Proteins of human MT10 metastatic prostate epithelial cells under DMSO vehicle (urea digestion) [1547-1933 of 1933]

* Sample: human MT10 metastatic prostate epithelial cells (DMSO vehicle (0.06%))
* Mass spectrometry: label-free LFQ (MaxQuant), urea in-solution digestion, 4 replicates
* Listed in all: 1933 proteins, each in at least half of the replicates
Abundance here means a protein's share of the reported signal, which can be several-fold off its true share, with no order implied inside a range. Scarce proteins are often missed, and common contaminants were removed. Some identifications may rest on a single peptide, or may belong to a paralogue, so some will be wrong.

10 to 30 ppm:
* AAAS
* ACAP2
* ACOT9
* ADD1
* ALDH1B1
* AMPD2
* ARF5
* ARFGEF1
* ARHGEF7
* ARL6IP1
* ARPC1A
* ASPH
* ATP1B1
* BCAR3
* BCL9L
* BIN1
* BOP1
* BROX
* BYSL
* C11orf54
* CAPZA2
* CD81
* CDK5RAP3
* CEBPZ
* CFL2
* CHERP
* CIAO1
* CIRBP
* CKAP5
* CLINT1
* CLPX
* COMMD9
* CSK
* CSTF3
* CTBP1
* CUL1
* CWF19L1
* DARS2
* DDX50
* DHX38
* DNAJC13
* DNPEP
* DOCK7
* DPY30
* DYNLT1
* EDC3
* EIF2B2
* EIF5B
* ELAC2
* ELP3
* ENDOD1
* EVPL
* EXOC4
* EXOC6B
* EXOSC6
* FAM114A2
* FAM98A
* FBXL18
* FBXO22
* FDXR
* FIP1L1
* FKBP15
* FMR1
* FTO
* GBE1
* GEMIN4
* GEMIN5
* GID8
* GINS4
* GIT1
* GLMN
* GNS
* GOSR2
* GPHN
* GSK3B
* H2AC20
* H3-3A
* HYPK
* IDH3B
* INF2
* INTS3
* IPO8
* IST1
* KCNAB2
* KPNA1
* KPNA3
* KTI12
* LAMTOR5
* LETM1
* LGALS3BP
* LHPP
* LONP1
* LPCAT2
* LRRFIP1
* LSS
* MAN2A1
* MEST
* MLEC
* MMS19
* MOB4
* MRPL10
* MRPL13
* MRPL19
* MRPL3
* MRPL4
* MRPL44
* MRPL47
* MRPL50
* MRPS35
* MTHFD1L
* MTX2
* MYO1E
* NAE1
* NCAPH
* NCKAP1
* NDRG3
* NDUFA5
* NDUFA9
* NKRF
* NLE1
* NOC2L
* NTPCR
* NUCB2
* NUDT16
* NUDT2
* NUFIP2
* NUP188
* NUP214
* NUP37
* NUP50
* NUP54
* NXN
* OGFOD1
* OGT
* OXCT1
* PAIP2
* PANX1
* PAPSS1
* PARVA
* PCID2
* PDCD11
* PDLIM5
* PDLIM7
* PFAS
* PFDN4
* PHPT1
* PITRM1
* PLOD1
* PLXNB2
* PMPCB
* PMVK
* PNN
* PNPO
* PNPT1
* POGLUT3
* POLD1
* POLR1C
* POLR2A
* POLR2B
* POLR2C
* POLR2E
* POLR3C
* POR
* PPFIA1
* PPIC
* PPIH
* PPL
* PPP1CC
* PPP1R10
* PPP2R5C
* PPP2R5E
* PPP4C
* PPP4R1
* PPP4R3A
* PRKACB
* PRKCI
* PROCR
* PSMB9
* PSME4
* PSMG2
* PTK2
* PTPA
* PTTG1IP
* PURA
* PWP2
* QTRT2
* RAB3GAP1
* RAB3GAP2
* RAD21
* RANBP2
* RBM10
* RDH11
* RIDA
* RIN1
* RRM2
* RSU1
* SBDS
* SCYL1
* SEC24A
* SEPHS1
* SERPINB6
* SH3GLB1
* SLC25A22
* SLC27A2
* SLC38A2
* SLC7A11
* SMARCC2
* SNCG
* SNX2
* SPATS2L
* STAG2
* SYMPK
* SYNGR2
* TACO1
* TECR
* TELO2
* TIMM44
* TMEM87A
* TP53BP1
* TPBG
* TRAPPC4
* TRIP13
* TRMT112
* TRMT1L
* TSFM
* TSG101
* TSPAN13
* TSR1
* TTI1
* TUBAL3
* UBA5
* UBE2D1
* UBE2L6
* UBE2T
* UBR7
* UFL1
* UPP1
* UQCC1
* USP24
* UTP4
* VAV2
* VPS45
* WDHD1
* WDR18
* WDR3
* YKT6
* ZNF622
* ZW10

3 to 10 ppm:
* AACS
* ABCF2
* ACO1
* ALDH16A1
* ALDH3A2
* ANAPC7
* ANKRD28
* APP
* ARMC6
* ATG7
* ATL3
* ATP6V1F
* BAIAP2L1
* BLVRA
* BUD31
* CELF1
* CFAP20
* CMBL
* COPG2
* CUL3
* DBR1
* DCPS
* DHX36
* DUSP12
* EFL1
* EIF4G3
* ELMO3
* EXOC1
* EXOSC1
* EXOSC7
* FAM114A1
* FRYL
* GATD3
* GINS2
* GLB1
* GOLPH3
* GSDMD
* GTF3C4
* HDHD5
* HIKESHI
* HMCES
* HOOK3
* ISY1
* ISYNA1
* KCMF1
* L2HGDH
* LDLR
* LIG1
* MAP2K2
* ME2
* MON2
* MRPL11
* MRPS28
* MRTO4
* MTOR
* MTX1
* MYO1D
* NDUFV2
* NELFA
* NNT
* NOL10
* NOL9
* NOP16
* NT5C
* NT5DC1
* NUP107
* NUP85
* NXF1
* OSGEP
* PCYOX1
* PCYT2
* PDE12
* PGM3
* PIK3R4
* PLD3
* PLEK2
* PPCS
* PPIL4
* PPP2R1B
* PPWD1
* PRCP
* PRKAG1
* PRKRA
* PRPF6
* PTGES2
* RBBP5
* RBM22
* RMDN3
* RPP30
* RRP9
* RSF1
* SAAL1
* SAP18
* SCCPDH
* SERPINB8
* SH3GLB2
* SLC25A10
* SLC38A1
* SMARCA1
* SNX8
* SNX9
* SRPK1
* STRN
* SUPT6H
* TBC1D15
* TBCB
* TFCP2
* THOC6
* TIMM8A
* TKFC
* TMEM126A
* TNFAIP8
* TNPO2
* TOP2A
* TPRKB
* TRIP6
* TSNAX
* U2SURP
* UBE2A
* UBE3A
* UGT1A6
* USP15
* UTP3
* WASHC5
* WDR36
* ZC3H15
* ZMPSTE24

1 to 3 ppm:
* CCNL1
* CDK5
* CHTF18
* CPSF2
* MICALL1
* PLCB3
* RELCH
* RIGI
* SEC24B
* STK39
* THBS1
* VIPAS39